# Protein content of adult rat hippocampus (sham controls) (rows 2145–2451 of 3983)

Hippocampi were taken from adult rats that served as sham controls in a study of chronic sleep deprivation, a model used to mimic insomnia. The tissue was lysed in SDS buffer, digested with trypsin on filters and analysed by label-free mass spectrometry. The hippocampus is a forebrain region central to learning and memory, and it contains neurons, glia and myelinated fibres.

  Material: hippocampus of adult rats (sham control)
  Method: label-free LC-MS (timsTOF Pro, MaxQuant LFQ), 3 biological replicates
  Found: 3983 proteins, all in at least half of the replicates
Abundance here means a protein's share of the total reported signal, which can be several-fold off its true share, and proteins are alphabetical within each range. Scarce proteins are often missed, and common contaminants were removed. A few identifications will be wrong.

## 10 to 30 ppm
gene,accession,description
Abhd6,A0A8L2R9X1,"Abhydrolase domain containing 6, acylglycerol lipase"
Acaca,A0A8I6AJY1,Acetyl-CoA carboxylase 1
Acap2,A0A0G2K4T3,"Arf-GAP with coiled-coil, ANK repeat and PH domain-containing protein"
Acbd3,Q5XI18,Acyl-Coenzyme A binding domain containing 3
Acss2,B1WC11,propionate--CoA ligase
Agrn,F1LPF2,Agrin
Agt,A6KJ10,Angiotensinogen
Ajm1,A0A8I5ZXP9,Apical junction component 1 homolog
Ampd3,A6I821,AMP deaminase
Anxa2,A6KEW0,Annexin
Apba1,A0A8I6A9Y2,Amyloid beta precursor protein binding family A member 1
Apip_predicted,A6HNQ5,Methylthioribulose-1-phosphate dehydratase
Apob,Q7TMA5,Apolipoprotein B-100
Appl2,B4F779,DCC-interacting protein 13-beta
Arf4,A6KMJ6,ADP-ribosylation factor
Arfgef1_predicted,A6JFE9,"ADP-ribosylation factor guanine nucleotide-exchange factor 1(Brefeldin A-inhibited) (Predicted), isoform CRA_b"
Arfip2,A6I7K5,"ADP-ribosylation factor interacting protein 2, isoform CRA_c"
Arhgap25,A0A8I6A5M6,Rho GTPase activating protein 25
Arl2,A6HZE7,ADP-ribosylation factor-like protein 2
Arl6ip5,A6IBF8,PRA1 family protein
Armc1,A0A9K3Y717,Armadillo repeat-containing protein 1
Arsb,A6I4W1,Arylsulfatase B
Asap2,A0A8I5ZL33,"ArfGAP with SH3 domain, ankyrin repeat and PH domain 2"
Ass1,A0A8L2Q5M6,Argininosuccinate synthase
Atg7,A0A8I6AFU8,Autophagy related 7
Atxn2l,A0A8I6APD6,Ataxin 2-like
Bcap31,Q6AY58,B-cell receptor-associated protein
Bles03,Q566Q8,UPF0696 protein C11orf68 homolog
Bpgm,F7F6N0,Phosphoglycerate mutase
Btf3,Q5U3Y8,Transcription factor BTF3
Bub3,A0A8I5ZYB5,BUB3 mitotic checkpoint protein
Cacna1e,A0A8I5ZMA4,Voltage-dependent R-type calcium channel subunit alpha
Cacnb3,A0A8I5ZTS4,Voltage-dependent L-type calcium channel subunit beta-3
Cald1,A0A8I6GEY4,Caldesmon 1
Cast,A0A8I6GK55,Calpastatin
Ccdc124,D3ZUL1,Coiled-coil domain containing 124
Ccdc136,A0A8I6AHC3,Coiled-coil domain containing 136
Ccdc93,A0A8I6ADX1,Coiled-coil domain-containing protein 93
Cdc42ep4,B1WC33,CDC42 effector protein 4
Chid1,A0A8I6ALY6,Chitinase domain containing 1
Chkb,A6K7M9,"Choline kinase beta, isoform CRA_a"
Cirbp,Q6NT88,Cold-inducible RNA-binding protein
Clasp1,F1LNR1,Cytoplasmic linker associated protein 1
Clpb,Q6IRH7,ClpB caseinolytic peptidase B homolog (E. coli)
Clstn1,A0A8I6AMV4,Calsyntenin 1
Clvs2,A6JUQ6,Clavesin-2
Cmbl,Q7TP52,Carboxymethylenebutenolidase homolog
Comtd1,D3ZM21,Catechol-O-methyltransferase domain containing 1
Copg1,A0A8I6A9G6,Coatomer subunit gamma
Coq5,Q4G064,"2-methoxy-6-polyprenyl-1,4-benzoquinol methylase, mitochondrial"
Coq9,Q68FT1,"Ubiquinone biosynthesis protein COQ9, mitochondrial"
Cpm,D4A9Q5,Carboxypeptidase M
Cpne1,D4A1R8,Copine-1
Cpsf7,A0A8L2QG69,Cleavage and polyadenylation specific factor 7
Cpt2,P18886,"Carnitine O-palmitoyltransferase 2, mitochondrial"
Crtac1,F1LQP7,Cartilage acidic protein 1
Crtc1,A0A8I5ZLX6,CREB regulated transcription coactivator 1
Cryab,P23928,Alpha-crystallin B chain
Cryzl1,Q5XI39,Crystallin zeta like 1
Ctps1,B1WC02,CTP synthase
Daam2,A0A8I6B158,Dishevelled associated activator of morphogenesis 2
Dcc,A6IY11,"Deleted in colorectal carcinoma, isoform CRA_b"
Dctn6,A0A8I6A6N2,Dynactin subunit 6
Des,F7FLT5,Desmin
Dhodh,A0A8I6AD09,"Dihydroorotate dehydrogenase (quinone), mitochondrial"
Dip2c,A0A8I6ASD3,Disco-interacting protein 2 homolog C
Dnajb1,B0K030,"DnaJ (Hsp40) homolog, subfamily B, member 1 (Predicted), isoform CRA_b"
Dnal1,A0A096MJZ0,Dynein axonemal light chain 1
Dpp7,A0A8I6AJ69,Dipeptidylpeptidase 7
Drg2,A0A8I5ZWK0,Developmentally regulated GTP binding protein 2
Dscr1,A6JLJ9,Calcipressin-1
Efr3a,A0A8I5Y1P9,EFR3 homolog A
Eif1ax,A0A8I6GJ49,Eukaryotic translation initiation factor 4C
Eif3d,A0A8I6GLW5,Eukaryotic translation initiation factor 3 subunit D
Eif3h,Q6P9U8,Eukaryotic translation initiation factor 3 subunit H
Elavl3,A0A8I6AIP7,ELAV-like protein
Emc2,A0A8I5ZZJ5,ER membrane protein complex subunit 2
Emc8,Q5FVL2,ER membrane protein complex subunit 8
Eml1,Q4V8C3,Echinoderm microtubule-associated protein-like 1
Eno3,A6HG88,phosphopyruvate hydratase
Enpp5,A6JJ21,"Ectonucleotide pyrophosphatase/phosphodiesterase 5, isoform CRA_a"
ENSRNOG00000066953,D3ZPN7,60S ribosomal protein L21
Entpd2,O35795,Ectonucleoside triphosphate diphosphohydrolase 2
Eps15,Q5JC29,Epidermal growth factor receptor pathway substrate 15 isoform B
Ero1a,Q8R4A1,ERO1-like protein alpha
Exog,D3ZTW9,Exo/endonuclease G
Fam131b,A0A8I6AQS3,"Family with sequence similarity 131, member B"
Fam162a,A0A8I6AP17,"Family with sequence similarity 162, member A"
Fam98b,D4AE02,"Family with sequence similarity 98, member B"
Fau,P62864,Small ribosomal subunit protein eS30
Fech,A0A8I5ZR41,Ferrochelatase
Fermt2,Q5XI19,Fermitin family homolog 2 (Drosophila)
Flnb,D4A8D5,Filamin B
Fsd1l,A0A8I6AAF2,Fibronectin type III and SPRY domain containing 1-like
Fxr2,B1H2A6,Fxr2 protein
Fxyd6,A6J439,FXYD domain-containing ion transport regulator
Gaa,Q6P7A9,Lysosomal alpha-glucosidase
Gabrb3,Q5XPT5,Testis gamma-aminobutyric acid receptor subunit beta 3
Galm,A6H9S6,Aldose 1-epimerase
Gamt,G3V960,Guanidinoacetate N-methyltransferase
Gba1,M0R3L8,Glucosylceramidase
Gbl,A6HCT2,Target of rapamycin complex subunit LST8
Gc,F7FJ08,Vitamin D-binding protein
Gcdh,A0A8I5ZN89,Glutaryl-CoA dehydrogenase
Gclm,P48508,Glutamate--cysteine ligase regulatory subunit
Gga1,Q5FVF3,"Golgi associated, gamma adaptin ear containing, ARF binding protein 1"
Gga3,A0A8I6APK2,"Golgi associated, gamma adaptin ear containing, ARF binding protein 3"
Gipc1,A6IYD6,"GIPC PDZ domain containing family, member 1, isoform CRA_a"
Gng10,Q3KRE3,Guanine nucleotide-binding protein subunit gamma
Gng5-ps4,F2Z3T8,Guanine nucleotide-binding protein subunit gamma
Golga3-ps1,A0A0G2K5A4,Golgin A3
Gopc,A0A8J8YNI6,Golgi associated PDZ and coiled-coil motif containing
Gprc5b_predicted,A6I8K3,"G protein-coupled receptor, family C, group 5, member B (Predicted), isoform CRA_b"
Gpt,P25409,Alanine aminotransferase 1
Grip1,A0A8I6GEA5,Glutamate receptor interacting protein 1
Gss,A6KI43,Glutathione synthetase
Gstt2,B6DYQ9,glutathione transferase
Gtf2h4,Q6MG20,General transcription factor IIH subunit 4
Gucy1b1,Q8CH85,guanylate cyclase
H2bu1,M0RBQ5,Histone H2B
Hapln2,A6J644,"Hyaluronan and proteoglycan link protein 2, isoform CRA_b"
Hexb,A0A8I6A2C4,Beta-hexosaminidase
Hnrph3_predicted,A6JKZ9,"Heterogeneous nuclear ribonucleoprotein H3 (2H9) (Predicted), isoform CRA_a"
Homer2,A6JCH2,"Homer homolog 2 (Drosophila), isoform CRA_d"
Hsd17b8,A6JJG1,"Hydroxysteroid (17-beta) dehydrogenase 8, isoform CRA_c"
Hsdl1,Q4V8B7,Inactive hydroxysteroid dehydrogenase-like protein 1
Inf2,E9PT22,Inverted formin 2
Ipo9_predicted,A6ICF3,Importin 9 (Predicted)
Iscu,F6T7V8,Iron-sulfur cluster scaffold homolog (E. coli)
Itih4,Q5EBC0,Inter-alpha-trypsin inhibitor heavy chain 4
Itm2c,Q5PQL7,Integral membrane protein 2C
Katnb1,B1WBN6,Katnb1 protein
Kcnj6,Q8QZW1,G protein-activated inward rectifier potassium channel 2
Ktn1,A0A8I6AJ62,Kinectin 1
L2hgdh,D3ZVS2,L-2-hydroxyglutarate dehydrogenase
Lamc1,F1MAA7,Laminin subunit gamma 1
Lcmt1,G3V7V9,Leucine carboxyl methyltransferase 1
Lin7b,Q9Z252,Protein lin-7 homolog B
Lnp_predicted,A6HMC4,Endoplasmic reticulum junction formation protein lunapark
LOC100360601,A0A0G2JSW9,Carbonyl reductase (NADPH)
LOC100362366,D3ZFA8,Small ribosomal subunit protein eS17
LOC361399,A6IYT6,Enhancer of mRNA-decapping protein 4
LOC367314,A6JQN7,"Similar to FLI-LRR associated protein-1, isoform CRA_a"
LOC500420,Q3SWT2,LOC500420 protein
Lsm12,D4A8G0,LSM12 homolog
Lsm8,A6IE42,U6 snRNA-associated Sm-like protein LSm8
Luzp1,A6ITB5,RCG30668
Lypla1,A6JFJ3,palmitoyl-protein hydrolase
M6pr,A0A8L2QBD8,"Mannose-6-phosphate receptor, cation dependent"
Magoh_predicted,A6JYS9,"Mago-nashi homolog, proliferation-associated (Drosophila) (Predicted)"
Map2k1ip1,A6HW13,Ragulator complex protein LAMTOR3
Mecr,Q9Z311,"Enoyl-[acyl-carrier-protein] reductase, mitochondrial"
Mesdc2,A6JCN1,LRP chaperone MESD
MGC116266,F7FHB3,"Similar to DNA segment, Chr 8, ERATO Doi 531, expressed, isoform CRA_c"
MGC72992,A6J5Q5,Similar to programmed cell death 10
Mia3,A0A0G2JVM2,MIA SH3 domain ER export factor 3
Micu3,A0A8I6A2H6,"Calcium uptake protein 3, mitochondrial"
Msra,Q923M1,Mitochondrial peptide methionine sulfoxide reductase
Mtch1,A0A1W2Q6G8,Mitochondrial carrier 1
Mtdh,Q9Z1W6,Protein LYRIC
Mtfr1l,A0A8I6ABW1,Mitochondrial fission regulator
Nck2,D4A3M8,Cytoplasmic protein
ND4,Q06QG7,NADH-ubiquinone oxidoreductase chain 4
Ngef,G3V856,Neuronal guanine nucleotide exchange factor
Nherf2,G3V6D9,Na(+)/H(+) exchange regulatory cofactor NHE-RF
Nomo1,A0A8I6A0P2,Nodal modulator 1
Nqo1,P05982,NAD(P)H dehydrogenase [quinone] 1
Nrn1,A6J7D1,Neuritin
Nt5c2,A0A8I6B4G3,"5-nucleotidase, cytosolic II"
Nudcd2,A6HDK8,"NudC domain containing 2, isoform CRA_a"
Nudt9,Q5XIG0,"ADP-ribose pyrophosphatase, mitochondrial"
Oxsr1,A0A9T0CD43,Oxidative stress responsive kinase 1
Pabpn1,G3V7Z8,"Poly(A) binding protein, nuclear 1"
Paip1_predicted,A6I5V5,Polyadenylate binding protein-interacting protein 1 (Predicted)
Pcp4l1,B1WC83,Pcp4l1 protein
Pde6d,D3ZRD3,"Retinal rod rhodopsin-sensitive cGMP 3,5-cyclic phosphodiesterase subunit delta"
Pfkfb2,A6IBZ2,"6-phosphofructo-2-kinase/fructose-2, 6-biphosphatase 2, isoform CRA_d"
Phaf1,A0A0G2JWC6,Similar to RIKEN cDNA D230025D16Rik
Pir,A0A8I5ZXG1,Pirin
Pkia,A6IH81,cAMP-dependent protein kinase inhibitor
Plcxd3,D4A1H2,"Phosphatidylinositol-specific phospholipase C, X domain containing 3"
Plxnb2,D3ZQ57,Plexin B2
Pmpca,F7F3I1,"Peptidase (Mitochondrial processing) alpha, isoform CRA_a"
Pon2,A0A8I6ALH3,Paraoxonase
Ppp1r12c,A0A0G2K4R1,Protein phosphatase 1 regulatory subunit
Ppp1r2,A6IRX4,"Protein phosphatase 1, regulatory (Inhibitor) subunit 2, isoform CRA_a"
Ppp2cb,P62716,Serine/threonine-protein phosphatase 2A catalytic subunit beta isoform
Ppp2r5b,Q80W83,Serine/threonine-protein phosphatase 2A 56 kDa regulatory subunit beta isoform
Praf2_predicted,A6KP85,PRA1 family protein
Prickle2_predicted,A6IBC5,Prickle-like 2 (Drosophila) (Predicted)
Prodh,F1MAR6,Proline dehydrogenase
Prpf8,A0A0G2K5V6,Pre-mRNA processing factor 8
Prph,Q496Z5,Peripherin
Prrc2a,A0A8L2PZU5,Proline-rich coiled-coil 2A
Prune2,A0A8I6ADU8,Prune homolog 2 with BCH domain
Prxl2b,D3ZVR7,Prostamide/prostaglandin F synthase
Psd,A0A8I6GKK2,Pleckstrin and Sec7 domain containing
Psme2,A6KH15,"Proteasome (Prosome, macropain) 28 subunit, beta, isoform CRA_a"
Ptgds,A6JT72,"Prostaglandin D2 synthase, isoform CRA_b"
Ptk2,A0A8I5ZQM0,non-specific protein-tyrosine kinase
Ptpn23,F1M951,"Protein tyrosine phosphatase, non-receptor type 23"
Pycr3,A0A8I5Y6S6,pyrroline-5-carboxylate reductase
Q7TP57,Q7TP57,Signal transducer and activator of transcription
Rab27b,Q99P74,Ras-related protein Rab-27B
Rab8b,P70550,Ras-related protein Rab-8B
Ranbp2,D4A054,RAN binding protein 2
Ranbp3,M0R5Q3,RAN binding protein 3
Rbfox1,D3ZSL1,RNA binding protein fox-1 homolog 1
Rbx1,A0A0G2JUC8,cullin-RING-type E3 NEDD8 transferase
rCG_20978,A6JDY3,"RCG20978, isoform CRA_e"
rCG_23030,A6KRB9,Small ribosomal subunit protein eS6
rCG_24095,A6KAX9,"RCG24095, isoform CRA_b"
rCG_25937,A6I1B0,"RCG25937, isoform CRA_b"
rCG_28661,A6HW58,"RCG28661, isoform CRA_c"
rCG_32401,A6JXC3,Carboxypeptidase
rCG_33968,A6HFL4,"RCG33968, isoform CRA_a"
rCG_34984,A6HIP8,Ribosomal protein L19
rCG_35584,A6HLP7,Tubulin-specific chaperone D
rCG_36203,A6KU95,"RCG36203, isoform CRA_a"
rCG_38662,A6K9Y6,60S ribosomal protein L18a
rCG_39209,A6KMF5,40S ribosomal protein S24
rCG_39275,A6I8W6,Dynactin subunit 5
rCG_41719,A6KRH3,Large ribosomal subunit protein uL22
rCG_42420,A6KSG0,40S ribosomal protein S26
rCG_44319,A6KD96,Ubiquitin carboxyl-terminal hydrolase CYLD
rCG_50488,A6JZM8,"RCG50488, isoform CRA_b"
rCG_51006,A6KGF9,RCG51006
rCG_53380,A6KQA8,Protection of telomeres protein 1
rCG_53983,A6J8A6,"RCG53983, isoform CRA_a"
rCG_56468,F7F7T6,Small nuclear ribonucleoprotein G
rCG_58353,A6J3Y7,Trafficking protein particle complex subunit
rCG_59879,A6HT44,Ribonucloprotein
rCG_61209,A6KEH0,"RCG61209, isoform CRA_a"
rCG_61451,A6HCC2,"RCG61451, isoform CRA_a"
rCG_62440,A6J687,"RCG62440, isoform CRA_b"
rCG_63531,A6JAD5,Large ribosomal subunit protein uL15
Rcn1_predicted,A6HNW5,"Reticulocalbin 1 (Predicted), isoform CRA_a"
Reep2,Q0VGJ9,Receptor expression-enhancing protein
RGD1305235,A6KIL4,Sugar phosphate phosphatase
RGD1307284_predicted,A6J6Y0,non-specific serine/threonine protein kinase
RGD1562416,B0BN59,Pre-rRNA-processing protein TSR2 homolog
RGD1562502,B2RYV5,RGD1562502 protein
RGD1563628_predicted,A6J254,Similar to Seizure 6-like protein (Predicted)
Ric8a,Q80ZG1,Chaperone Ric-8A
Rnpc2,A6KI94,"RNA-binding region (RNP1, RRM) containing 2, isoform CRA_g"
Rpl10,A6KRS1,RCG43853
Rpl23,A0A8L2Q239,Large ribosomal subunit protein uL14
Rpl37a,P61515,Large ribosomal subunit protein eL43
Rpl6,Q6P790,60S ribosomal protein L6
Rpl7,B0K023,Rpl7 protein
Rps15,A6K8N0,40S ribosomal protein S15
Rraga,A6J865,Ras-related GTP-binding protein
S100a16,A6J6P2,S100 calcium binding protein A16
Scg3,A0A8I6AAD7,Secretogranin-3
Scn1b,A6JA73,"Sodium channel, voltage-gated, type I, beta, isoform CRA_a"
Serpinb6a,A6J7I2,"Serine (Or cysteine) peptidase inhibitor, clade B, member 6a"
Serpinb9,Q6AYF8,Serpin family B member 9
Sez6l2,D4A6P1,Seizure related 6 homolog like 2
Sf3b2,D3ZMS1,"Splicing factor 3b, subunit 2"
Sf3b5,D4A5T1,Splicing factor 3B subunit 5
Sfrs2,A6HL00,"Similar to splicing factor, arginine/serine-rich 2, isoform CRA_a"
Sgsm1,D3ZAS2,Small G protein signaling modulator 1
Slc25a1,A6JSJ3,"Solute carrier family 25, member 1, isoform CRA_a"
Slc25a13,A0A8I6A972,Solute carrier family 25 member 13
Slc25a46,Q5EB62,Mitochondrial outer membrane protein SLC25A46
Slc2a13,Q921A2,Proton myo-inositol cotransporter
Slc7a11,A0A8I6AB70,Solute carrier family 7 member 11
Snap29,Q9JI56,Synaptosomal-associated protein 29
Snrpa,Q5U214,U1 small nuclear ribonucleoprotein A
Snx30_predicted,A6KDX6,Sorting nexin family member 30 (Predicted)
Specc1,A0A0G2K5D7,Sperm antigen with calponin homology and coiled-coil domains 1
Sphkap,A0A8I6AFF4,"SPHK1 interactor, AKAP domain containing"
Sqstm1,O08623,Sequestosome-1
Srsf4,G3V798,Serine and arginine rich splicing factor 4
Suox,G3V6R5,sulfite oxidase
Synj2bp,A6JDM8,"Synaptojanin 2 binding protein, isoform CRA_c"
Synrg,A0A096MJZ7,"Synergin, gamma"
Tanc2,A0A0G2K9J0,"Tetratricopeptide repeat, ankyrin repeat and coiled-coil containing 2"
Tceal5,M0RDJ7,Transcription elongation factor A like 5
Tfam,A6JKP2,"Transcription factor A, mitochondrial, isoform CRA_b"
Tfrc,A0A8I6AS83,Transferrin receptor protein 1
Tial1,A6IA03,"Tial1 cytotoxic granule-associated RNA binding protein-like 1 (Mapped), isoform CRA_d"
Tjp2,A0A8I6AP88,Tight junction protein 2
Tmed10,A6JE25,Transmembrane emp24-like trafficking protein 10 (Yeast)
Tmem11,A0A0G2JUS7,Transmembrane protein 11
Tmod1,F7ELP2,Tropomodulin 1
Tom1,F7EYC4,Target of myb1 membrane trafficking protein
Trim9,A0A8I5XWL7,RING-type E3 ubiquitin transferase
Trove2_predicted,A6ICP3,"TROVE domain family, member 2 (Predicted)"
Ttll12,D4A1Q9,Tubulin tyrosine ligase like 12
Tubb6,F7FF15,Tubulin beta chain
U2af1,Q3KR55,U2 small nuclear RNA auxiliary factor 1
Uba2,B1WC32,SUMO-activating enzyme subunit 2
Ube3a,A0A8I5ZM14,Ubiquitin-protein ligase E3A
Ube3c,D3ZHB7,HECT-type E3 ubiquitin transferase
Ufc1,A6JFW9,Ubiquitin-fold modifier-conjugating enzyme 1
Ufd1,Q9ES53,Ubiquitin recognition factor in ER-associated degradation protein 1
Ufm1,Q5BJP3,Ubiquitin-fold modifier 1
Usp15,A6HQN8,Ubiquitin carboxyl-terminal hydrolase
Vamp3,A6IUF1,Vesicle-associated membrane protein 3
Vamp7,Q9JHW5,Vesicle-associated membrane protein 7
Vps36,B1H248,Vacuolar protein-sorting-associated protein 36
Vti1b,A0A8I6GJ34,Vesicle transport through interaction with t-SNAREs 1B
Washc2,Q80X08,WASH complex subunit 2
Wdr54,D3ZX63,WD repeat domain 54
Zc2hc1a,A0A8I5ZMS7,"Zinc finger, C2HC-type containing 1A"
Znrd2,D3ZG88,Zinc ribbon domain containing 2